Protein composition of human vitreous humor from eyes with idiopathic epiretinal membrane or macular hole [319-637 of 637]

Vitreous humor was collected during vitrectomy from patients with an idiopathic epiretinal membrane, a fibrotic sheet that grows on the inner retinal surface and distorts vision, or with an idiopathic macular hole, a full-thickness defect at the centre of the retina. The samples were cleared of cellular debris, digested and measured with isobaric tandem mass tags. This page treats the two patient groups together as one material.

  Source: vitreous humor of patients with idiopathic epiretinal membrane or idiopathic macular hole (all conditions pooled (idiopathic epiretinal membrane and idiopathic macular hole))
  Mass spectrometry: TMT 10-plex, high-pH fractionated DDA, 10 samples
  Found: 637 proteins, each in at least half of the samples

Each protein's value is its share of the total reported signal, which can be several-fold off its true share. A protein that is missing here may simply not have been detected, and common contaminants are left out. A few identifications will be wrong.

  P0DOX4, Immunoglobulin epsilon heavy chain — 0.034%
  CRYGS, Gamma-crystallin S [P22914] — 0.033%
  MAN2A2, Alpha-mannosidase 2x [P49641] — 0.033%
  LGALS1, Galectin-1 [P09382] — 0.033%
  MANBA, Beta-mannosidase [O00462] — 0.032%
  DCN, Decorin [P07585] — 0.032%
  VCAM1, Vascular cell adhesion protein 1 [P19320] — 0.032%
  TPI1, Triosephosphate isomerase [P60174] — 0.032%
  SMPDL3A, Cyclic GMP-AMP phosphodiesterase SMPDL3A [Q92484] — 0.032%
  FETUB, Fetuin-B [Q9UGM5] — 0.032%
  COL9A2, Collagen alpha-2(IX) chain [Q14055] — 0.031%
  TXN, Thioredoxin [P10599] — 0.031%
  B4GALT1, Beta-1,4-galactosyltransferase 1 [P15291] — 0.031%
  OLFM2, Noelin-2 [O95897] — 0.031%
  ANG, Angiogenin [P03950] — 0.031%
  LIPA, Lysosomal acid lipase/cholesteryl ester hydrolase [P38571] — 0.03%
  THBS4, Thrombospondin-4 [P35443] — 0.03%
  TCN2, Transcobalamin-2 [P20062] — 0.029%
  XYLT1, Xylosyltransferase 1 [Q86Y38] — 0.029%
  GGH, Gamma-glutamyl hydrolase [Q92820] — 0.028%
  PCOLCE, Procollagen C-endopeptidase enhancer 1 [Q15113] — 0.028%
  PLXDC2, Plexin domain-containing protein 2 [Q6UX71] — 0.028%
  APCS, Serum amyloid P-component [P02743] — 0.028%
  MGAT1, Alpha-1,3-mannosyl-glycoprotein 2-beta-N-acetylglucosaminyltransferase [P26572] — 0.028%
  OLFML3, Olfactomedin-like protein 3 [Q9NRN5] — 0.028%
  CLSTN3, Calsyntenin-3 [Q9BQT9] — 0.028%
  S100A9, Protein S100-A9 [P06702] — 0.027%
  CST6, Cystatin-M [Q15828] — 0.027%
  CNTN4, Contactin-4 [Q8IWV2] — 0.027%
  BCHE, Cholinesterase [P06276] — 0.027%
  LMAN2, Vesicular integral-membrane protein VIP36 [Q12907] — 0.027%
  JCHAIN, Immunoglobulin J chain [P01591] — 0.027%
  HSPB1, Heat shock protein beta-1 [P04792] — 0.027%
  SUMF2, Inactive C-alpha-formylglycine-generating enzyme 2 [Q8NBJ7] — 0.027%
  NCAN, Neurocan core protein [O14594] — 0.027%
  PLXDC1, Plexin domain-containing protein 1 [Q8IUK5] — 0.027%
  ATP6AP2, Renin receptor [O75787] — 0.026%
  RNASET2, Ribonuclease T2 [O00584] — 0.026%
  SEMA3B, Semaphorin-3B [Q13214] — 0.026%
  CAT, Catalase [P04040] — 0.026%
  EYS, Protein eyes shut homolog [Q5T1H1] — 0.026%
  HAPLN3, Hyaluronan and proteoglycan link protein 3 [Q96S86] — 0.025%
  ACTA1, Actin, alpha skeletal muscle [P68133] — 0.025%
  RCN1, Reticulocalbin-1 [Q15293] — 0.025%
  MAN1C1, Mannosyl-oligosaccharide 1,2-alpha-mannosidase IC [Q9NR34] — 0.025%
  GLA, Alpha-galactosidase A [P06280] — 0.025%
  SFN, 14-3-3 protein sigma [P31947] — 0.025%
  F12, Coagulation factor XII [P00748] — 0.025%
  GDI2, Rab GDP dissociation inhibitor beta [P50395] — 0.025%
  CRYAB, Alpha-crystallin B chain [P02511] — 0.024%
  GSTP1, Glutathione S-transferase P [P09211] — 0.024%
  GPI, Glucose-6-phosphate isomerase [P06744] — 0.024%
  NTNG1, Netrin-G1 [Q9Y2I2] — 0.024%
  F11, Coagulation factor XI [P03951] — 0.024%
  PRNP, Major prion protein [P04156] — 0.024%
  APOB, Apolipoprotein B-100 [P04114] — 0.024%
  H4C1, Histone H4 [P62805] — 0.024%
  IMPG2, Interphotoreceptor matrix proteoglycan 2 [Q9BZV3] — 0.024%
  EFNB2, Ephrin-B2 [P52799] — 0.023%
  GOLM1, Golgi membrane protein 1 [Q8NBJ4] — 0.023%
  CRYBB1, Beta-crystallin B1 [P53674] — 0.023%
  MEGF9, Multiple epidermal growth factor-like domains protein 9 [Q9H1U4] — 0.023%
  LTBP3, Latent-transforming growth factor beta-binding protein 3 [Q9NS15] — 0.022%
  SEMA3E, Semaphorin-3E [O15041] — 0.022%
  SFRP2, Secreted frizzled-related protein 2 [Q96HF1] — 0.022%
  AGA, N(4)-(beta-N-acetylglucosaminyl)-L-asparaginase [P20933] — 0.022%
  C1QA, Complement C1q subcomponent subunit A [P02745] — 0.022%
  METRNL, Meteorin-like protein [Q641Q3] — 0.022%
  ARSB, Arylsulfatase B [P15848] — 0.021%
  ALDOA, Fructose-bisphosphate aldolase A [P04075] — 0.021%
  LMAN1, Protein ERGIC-53 [P49257] — 0.021%
  TGOLN2, Trans-Golgi network integral membrane protein 2 [O43493] — 0.021%
  PRELP, Prolargin [P51888] — 0.021%
  TPP1, Tripeptidyl-peptidase 1 [O14773] — 0.021%
  RARRES2, Retinoic acid receptor responder protein 2 [Q99969] — 0.021%
  PLTP, Phospholipid transfer protein [P55058] — 0.021%
  EEF1A1, Elongation factor 1-alpha 1 [P68104] — 0.021%
  SIAE, Sialate O-acetylesterase [Q9HAT2] — 0.021%
  ALDH3A1, Aldehyde dehydrogenase, dimeric NADP-preferring [P30838] — 0.021%
  FCGR3A, Low affinity immunoglobulin gamma Fc region receptor III-A [P08637] — 0.021%
  SOD3, Extracellular superoxide dismutase [Cu-Zn] [P08294] — 0.02%
  EFEMP2, EGF-containing fibulin-like extracellular matrix protein 2 [O95967] — 0.02%
  ACTN4, Alpha-actinin-4 [O43707] — 0.02%
  PZP, Pregnancy zone protein [P20742] — 0.02%
  RARRES1, Retinoic acid receptor responder protein 1 [P49788] — 0.02%
  PGAM1, Phosphoglycerate mutase 1 [P18669] — 0.019%
  CXCL14, C-X-C motif chemokine 14 [O95715] — 0.019%
  POMGNT1, Protein O-linked-mannose beta-1,2-N-acetylglucosaminyltransferase 1 [Q8WZA1] — 0.019%
  CPN1, Carboxypeptidase N catalytic chain [P15169] — 0.019%
  PAPLN, Papilin [O95428] — 0.018%
  IGKV2D-30, Immunoglobulin kappa variable 2D-30 [A0A075B6S6] — 0.018%
  PTPRG, Receptor-type tyrosine-protein phosphatase gamma [P23470] — 0.018%
  PCSK1N, ProSAAS [Q9UHG2] — 0.018%
  C1QTNF3, Complement C1q tumor necrosis factor-related protein 3 [Q9BXJ4] — 0.018%
  TUBA1A, Tubulin alpha-1A chain [Q71U36] — 0.018%
  LINGO1, Leucine-rich repeat and immunoglobulin-like domain-containing nogo receptor-interacting protein 1 [Q96FE5] — 0.018%
  HGFAC, Hepatocyte growth factor activator serine protease [Q04756] — 0.018%
  CPN2, Carboxypeptidase N subunit 2 [P22792] — 0.017%
  TKT, Transketolase [P29401] — 0.017%
  LRP2, Low-density lipoprotein receptor-related protein 2 [P98164] — 0.017%
  CD55, Complement decay-accelerating factor [P08174] — 0.017%
  P4HB, Protein disulfide-isomerase [P07237] — 0.017%
  SERPINB1, Leukocyte elastase inhibitor [P30740] — 0.017%
  FGFBP2, Fibroblast growth factor-binding protein 2 [Q9BYJ0] — 0.016%
  SORL1, Sortilin-related receptor [Q92673] — 0.016%
  FUCA1, Tissue alpha-L-fucosidase [P04066] — 0.016%
  IGLV3-19, Immunoglobulin lambda variable 3-19 [P01714] — 0.016%
  S100A4, Protein S100-A4 [P26447] — 0.016%
  LCAT, Phosphatidylcholine-sterol acyltransferase [P04180] — 0.016%
  SAG, S-arrestin [P10523] — 0.016%
  HSP90AA1, Heat shock protein HSP 90-alpha [P07900] — 0.016%
  NRXN1, Neurexin-1 [Q9ULB1] — 0.016%
  GALNS, N-acetylgalactosamine-6-sulfatase [P34059] — 0.016%
  IDS, Iduronate 2-sulfatase [P22304] — 0.015%
  IGLV3-10, Immunoglobulin lambda variable 3-10 [A0A075B6K4] — 0.015%
  EGFLAM, Pikachurin [Q63HQ2] — 0.015%
  OMD, Osteomodulin [Q99983] — 0.015%
  B3GNT2, N-acetyllactosaminide beta-1,3-N-acetylglucosaminyltransferase 2 [Q9NY97] — 0.015%
  MAN1A1, Mannosyl-oligosaccharide 1,2-alpha-mannosidase IA [P33908] — 0.015%
  MET, Hepatocyte growth factor receptor [P08581] — 0.015%
  CGREF1, Cell growth regulator with EF hand domain protein 1 [Q99674] — 0.015%
  L1CAM, Neural cell adhesion molecule L1 [P32004] — 0.015%
  MCAM, Cell surface glycoprotein MUC18 [P43121] — 0.015%
  PRAP1, Proline-rich acidic protein 1 [Q96NZ9] — 0.014%
  ISLR, Immunoglobulin superfamily containing leucine-rich repeat protein [O14498] — 0.014%
  GOT1, Aspartate aminotransferase, cytoplasmic [P17174] — 0.014%
  EFNA1, Ephrin-A1 [P20827] — 0.014%
  GOLIM4, Golgi integral membrane protein 4 [O00461] — 0.014%
  RTN4RL2, Reticulon-4 receptor-like 2 [Q86UN3] — 0.014%
  IGLV7-43, Immunoglobulin lambda variable 7-43 [P04211] — 0.014%
  H2BC21, Histone H2B type 2-E [Q16778] — 0.014%
  NME2, Nucleoside diphosphate kinase B [P22392] — 0.014%
  GFAP, Glial fibrillary acidic protein [P14136] — 0.014%
  LCN2, Neutrophil gelatinase-associated lipocalin [P80188] — 0.014%
  PTPRF, Receptor-type tyrosine-protein phosphatase F [P10586] — 0.014%
  SEZ6L2, Seizure 6-like protein 2 [Q6UXD5] — 0.014%
  IGHV1-69, Immunoglobulin heavy variable 1-69 [P01742] — 0.013%
  CFHR1, Complement factor H-related protein 1 [Q03591] — 0.013%
  LMNA, Prelamin-A/C [P02545] — 0.013%
  PPT1, Palmitoyl-protein thioesterase 1 [P50897] — 0.013%
  ST6GALNAC2, Alpha-N-acetylgalactosaminide alpha-2,6-sialyltransferase 2 [Q9UJ37] — 0.013%
  GALNT10, Polypeptide N-acetylgalactosaminyltransferase 10 [Q86SR1] — 0.013%
  ALDOC, Fructose-bisphosphate aldolase C [P09972] — 0.013%
  SERPINE2, Glia-derived nexin [P07093] — 0.013%
  HTRA1, Serine protease HTRA1 [Q92743] — 0.013%
  PROC, Vitamin K-dependent protein C [P04070] — 0.013%
  NEU1, Sialidase-1 [Q99519] — 0.012%
  CFHR2, Complement factor H-related protein 2 [P36980] — 0.012%
  GPC1, Glypican-1 [P35052] — 0.012%
  PDIA3, Protein disulfide-isomerase A3 [P30101] — 0.012%
  MAN2B2, Epididymis-specific alpha-mannosidase [Q9Y2E5] — 0.012%
  FUT11, GDP-fucose protein O-fucosyltransferase 4 [Q495W5] — 0.012%
  B3GALNT1, UDP-GalNAc:beta-1,3-N-acetylgalactosaminyltransferase 1 [O75752] — 0.012%
  NGFR, Tumor necrosis factor receptor superfamily member 16 [P08138] — 0.012%
  OPCML, Opioid-binding protein/cell adhesion molecule [Q14982] — 0.012%
  LBP, Lipopolysaccharide-binding protein [P18428] — 0.012%
  SORCS1, VPS10 domain-containing receptor SorCS1 [Q8WY21] — 0.012%
  ADGRL1, Adhesion G protein-coupled receptor L1 [O94910] — 0.011%
  GRN, Progranulin [P28799] — 0.011%
  MAN1B1, Endoplasmic reticulum mannosyl-oligosaccharide 1,2-alpha-mannosidase [Q9UKM7] — 0.011%
  CFHR3, Complement factor H-related protein 3 [Q02985] — 0.011%
  BPNT2, Golgi-resident adenosine 3',5'-bisphosphate 3'-phosphatase [Q9NX62] — 0.011%
  PLOD3, Multifunctional procollagen lysine hydroxylase and glycosyltransferase LH3 [O60568] — 0.011%
  P0DOX3, Immunoglobulin delta heavy chain — 0.011%
  PRSS56, Serine protease 56 [P0CW18] — 0.011%
  SORT1, Sortilin [Q99523] — 0.011%
  WFIKKN2, WAP, Kazal, immunoglobulin, Kunitz and NTR domain-containing protein 2 [Q8TEU8] — 0.011%
  PIGR, Polymeric immunoglobulin receptor [P01833] — 0.011%
  DNER, Delta and Notch-like epidermal growth factor-related receptor [Q8NFT8] — 0.011%
  GALNT1, Polypeptide N-acetylgalactosaminyltransferase 1 [Q10472] — 0.011%
  PTPRD, Receptor-type tyrosine-protein phosphatase delta [P23468] — 0.011%
  IGHV3-49, Immunoglobulin heavy variable 3-49 [A0A0A0MS15] — 0.01%
  SPOCK3, Testican-3 [Q9BQ16] — 0.01%
  NRP1, Neuropilin-1 [O14786] — 0.01%
  SERPINA10, Protein Z-dependent protease inhibitor [Q9UK55] — 0.01%
  PRDX6, Peroxiredoxin-6 [P30041] — 0.01%
  ACHE, Acetylcholinesterase [P22303] — 0.01%
  SCRG1, Scrapie-responsive protein 1 [O75711] — 0.0099%
  IGHV1-2, Immunoglobulin heavy variable 1-2 [P23083] — 0.0098%
  SLITRK2, SLIT and NTRK-like protein 2 [Q9H156] — 0.0098%
  ENO2, Gamma-enolase [P09104] — 0.0096%
  DIPK1C, Divergent protein kinase domain 1C [Q0P6D2] — 0.0096%
  RTN4R, Reticulon-4 receptor [Q9BZR6] — 0.0096%
  ADAM15, Disintegrin and metalloproteinase domain-containing protein 15 [Q13444] — 0.0095%
  S100A11, Protein S100-A11 [P31949] — 0.0094%
  SLC4A1, Band 3 anion transport protein [P02730] — 0.0093%
  CD5L, CD5 antigen-like [O43866] — 0.0093%
  GPR37, Prosaposin receptor GPR37 [O15354] — 0.0093%
  EMILIN1, EMILIN-1 [Q9Y6C2] — 0.0093%
  EXTL2, Exostosin-like 2 [Q9UBQ6] — 0.0092%
  LTBP4, Latent-transforming growth factor beta-binding protein 4 [Q8N2S1] — 0.0092%
  PRSS35, Inactive serine protease 35 [Q8N3Z0] — 0.009%
  LTBP1, Latent-transforming growth factor beta-binding protein 1 [Q14766] — 0.0089%
  SPTB, Spectrin beta chain, erythrocytic [P11277] — 0.0089%
  CSF1, Macrophage colony-stimulating factor 1 [P09603] — 0.0089%
  SFRP4, Secreted frizzled-related protein 4 [Q6FHJ7] — 0.0089%
  CA2, Carbonic anhydrase 2 [P00918] — 0.0087%
  CNTN2, Contactin-2 [Q02246] — 0.0086%
  PCDHAC2, Protocadherin alpha-C2 [Q9Y5I4] — 0.0085%
  CTBS, Di-N-acetylchitobiase [Q01459] — 0.0084%
  VWF, von Willebrand factor [P04275] — 0.0084%
  CUTA, Protein CutA [O60888] — 0.0083%
  PFN1, Profilin-1 [P07737] — 0.0083%
  MDGA1, MAM domain-containing glycosylphosphatidylinositol anchor protein 1 [Q8NFP4] — 0.0082%
  SPINK4, Serine protease inhibitor Kazal-type 4 [O60575] — 0.0081%
  GNPTG, N-acetylglucosamine-1-phosphotransferase subunit gamma [Q9UJJ9] — 0.008%
  CDH13, Cadherin-13 [P55290] — 0.008%
  TG, Thyroglobulin [P01266] — 0.008%
  PCDH1, Protocadherin-1 [Q08174] — 0.0079%
  ADPGK, ADP-dependent glucokinase [Q9BRR6] — 0.0078%
  QSOX2, Sulfhydryl oxidase 2 [Q6ZRP7] — 0.0078%
  CTSH, Pro-cathepsin H [P09668] — 0.0078%
  DSG2, Desmoglein-2 [Q14126] — 0.0078%
  LAMP2, Lysosome-associated membrane glycoprotein 2 [P13473] — 0.0077%
  RLBP1, Retinaldehyde-binding protein 1 [P12271] — 0.0076%
  NPTXR, Neuronal pentraxin receptor [O95502] — 0.0076%
  BLVRB, Flavin reductase (NADPH) [P30043] — 0.0075%
  VNN1, Pantetheinase [O95497] — 0.0074%
  PDIA4, Protein disulfide-isomerase A4 [P13667] — 0.0073%
  LGI4, Leucine-rich repeat LGI family member 4 [Q8N135] — 0.0072%
  PSMA7, Proteasome subunit alpha type-7 [O14818] — 0.0071%
  COL6A3, Collagen alpha-3(VI) chain [P12111] — 0.0071%
  KREMEN1, Kremen protein 1 [Q96MU8] — 0.0071%
  CRISP3, Cysteine-rich secretory protein 3 [P54108] — 0.007%
  TMEM132C, Transmembrane protein 132C [Q8N3T6] — 0.007%
  NUCB2, Nucleobindin-2 [P80303] — 0.007%
  SNED1, Sushi, nidogen and EGF-like domain-containing protein 1 [Q8TER0] — 0.0069%
  CKB, Creatine kinase B-type [P12277] — 0.0069%
  ITM2C, Integral membrane protein 2C [Q9NQX7] — 0.0069%
  GALNT18, Polypeptide N-acetylgalactosaminyltransferase 18 [Q6P9A2] — 0.0069%
  ABHD14A, Protein ABHD14A [Q9BUJ0] — 0.0068%
  COTL1, Coactosin-like protein [Q14019] — 0.0068%
  MEGF11, Multiple epidermal growth factor-like domains protein 11 [A6BM72] — 0.0068%
  ANXA2P2, Putative annexin A2-like protein [A6NMY6] — 0.0068%
  TGFBR3, Transforming growth factor beta receptor type 3 [Q03167] — 0.0068%
  HEG1, Protein HEG homolog 1 [Q9ULI3] — 0.0068%
  DSC2, Desmocollin-2 [Q02487] — 0.0068%
  PRDX5, Peroxiredoxin-5, mitochondrial [P30044] — 0.0067%
  MFAP4, Microfibril-associated glycoprotein 4 [P55083] — 0.0066%
  GALNT7, N-acetylgalactosaminyltransferase 7 [Q86SF2] — 0.0066%
  PCDH8, Protocadherin-8 [O95206] — 0.0065%
  CCN2, CCN family member 2 [P29279] — 0.0065%
  MFRP, Membrane frizzled-related protein [Q9BY79] — 0.0065%
  CHST10, Carbohydrate sulfotransferase 10 [O43529] — 0.0063%
  LRRC4B, Leucine-rich repeat-containing protein 4B [Q9NT99] — 0.0063%
  CD99L2, CD99 antigen-like protein 2 [Q8TCZ2] — 0.0062%
  SEMA6A, Semaphorin-6A [Q9H2E6] — 0.0062%
  SEMA5A, Semaphorin-5A [Q13591] — 0.0061%
  COL5A1, Collagen alpha-1(V) chain [P20908] — 0.006%
  COL9A3, Collagen alpha-3(IX) chain [Q14050] — 0.0058%
  CFL1, Cofilin-1 [P23528] — 0.0058%
  CPD, Carboxypeptidase D [O75976] — 0.0058%
  SLPI, Antileukoproteinase [P03973] — 0.0056%
  LRP1B, Low-density lipoprotein receptor-related protein 1B [Q9NZR2] — 0.0054%
  CRHBP, Corticotropin-releasing factor-binding protein [P24387] — 0.0054%
  SLC3A2, Amino acid transporter heavy chain SLC3A2 [P08195] — 0.0054%
  THY1, Thy-1 membrane glycoprotein [P04216] — 0.0054%
  FAM20C, Extracellular serine/threonine protein kinase FAM20C [Q8IXL6] — 0.0053%
  LGMN, Legumain [Q99538] — 0.0053%
  GGCT, Gamma-glutamylcyclotransferase [O75223] — 0.0053%
  MFGE8, Lactadherin [Q08431] — 0.0053%
  LPL, Lipoprotein lipase [P06858] — 0.0052%
  ERP44, Endoplasmic reticulum resident protein 44 [Q9BS26] — 0.0052%
  BASP1, Brain acid soluble protein 1 [P80723] — 0.0052%
  CREG1, Protein CREG1 [O75629] — 0.0051%
  CADM2, Cell adhesion molecule 2 [Q8N3J6] — 0.005%
  PTK7, Inactive tyrosine-protein kinase 7 [Q13308] — 0.0048%
  GPC4, Glypican-4 [O75487] — 0.0047%
  LAMB2, Laminin subunit beta-2 [P55268] — 0.0047%
  STC2, Stanniocalcin-2 [O76061] — 0.0047%
  CDH7, Cadherin-7 [Q9ULB5] — 0.0047%
  MAN2B1, Lysosomal alpha-mannosidase [O00754] — 0.0046%
  DCC, Netrin receptor DCC [P43146] — 0.0046%
  CDH12, Cadherin-12 [P55289] — 0.0046%
  TYRP1, 5,6-dihydroxyindole-2-carboxylic acid oxidase [P17643] — 0.0044%
  AMY1A, Alpha-amylase 1 [P04745] — 0.0043%
  MSLN, Mesothelin [Q13421] — 0.0043%
  LDHB, L-lactate dehydrogenase B chain [P07195] — 0.0043%
  CHST14, Carbohydrate sulfotransferase 14 [Q8NCH0] — 0.0043%
  CFP, Properdin [P27918] — 0.0042%
  MEGF6, Multiple epidermal growth factor-like domains protein 6 [O75095] — 0.0041%
  F13B, Coagulation factor XIII B chain [P05160] — 0.004%
  PIK3IP1, Phosphoinositide-3-kinase-interacting protein 1 [Q96FE7] — 0.0039%
  LAMC1, Laminin subunit gamma-1 [P11047] — 0.0039%
  PROZ, Vitamin K-dependent protein Z [P22891] — 0.0039%
  AKR1B1, Aldo-keto reductase family 1 member B1 [P15121] — 0.0038%
  COMP, Cartilage oligomeric matrix protein [P49747] — 0.0037%
  GFRA2, GDNF family receptor alpha-2 [O00451] — 0.0036%
  CBR1, Carbonyl reductase [NADPH] 1 [P16152] — 0.0035%
  IL1RAP, Interleukin-1 receptor accessory protein [Q9NPH3] — 0.0035%
  PGD, 6-phosphogluconate dehydrogenase, decarboxylating [P52209] — 0.0033%
  CD248, Endosialin [Q9HCU0] — 0.0033%
  FSCN1, Fascin [Q16658] — 0.0031%
  FBLN2, Fibulin-2 [P98095] — 0.003%
  RECK, Reversion-inducing cysteine-rich protein with Kazal motifs [O95980] — 0.0029%
  IGKV2-40, Immunoglobulin kappa variable 2-40 [A0A087WW87] — 0.0028%
  IGFBP3, Insulin-like growth factor-binding protein 3 [P17936] — 0.0027%
  PDIA6, Protein disulfide-isomerase A6 [Q15084] — 0.0026%
  FAM20B, Glycosaminoglycan xylosylkinase [O75063] — 0.0025%
  HSPA6, Heat shock 70 kDa protein 6 [P17066] — 0.0023%
  YWHAB, 14-3-3 protein beta/alpha [P31946] — 0.0023%
  EPHA4, Ephrin type-A receptor 4 [P54764] — 0.0023%
  IGHV1-18, Immunoglobulin heavy variable 1-18 [A0A0C4DH31] — 0.0022%
  CHADL, Chondroadherin-like protein [Q6NUI6] — 0.0022%
  YWHAG, 14-3-3 protein gamma [P61981] — 0.0021%
  LDLR, Low-density lipoprotein receptor [P01130] — 0.0021%
  GLB1, Beta-galactosidase [P16278] — 0.0021%
  IGHV3-43, Immunoglobulin heavy variable 3-43 [A0A0B4J1X8] — 0.002%
  CTSC, Dipeptidyl peptidase 1 [P53634] — 0.0019%
  FMOD, Fibromodulin [Q06828] — 0.0018%
  PCSK5, Proprotein convertase subtilisin/kexin type 5 [Q92824] — 0.0018%
  EPHB6, Ephrin type-B receptor 6 [O15197] — 0.0018%
  ACTN3, Alpha-actinin-3 [Q08043] — 0.0017%
  SHISA5, Protein shisa-5 [Q8N114] — 0.0016%
  GANAB, Neutral alpha-glucosidase AB [Q14697] — 0.0015%
  CNDP2, Cytosolic non-specific dipeptidase [Q96KP4] — 0.0015%
  SLITRK1, SLIT and NTRK-like protein 1 [Q96PX8] — 0.0013%
  PRCP, Lysosomal Pro-X carboxypeptidase [P42785] — 0.0013%
  XYLT2, Xylosyltransferase 2 [Q9H1B5] — 0.0012%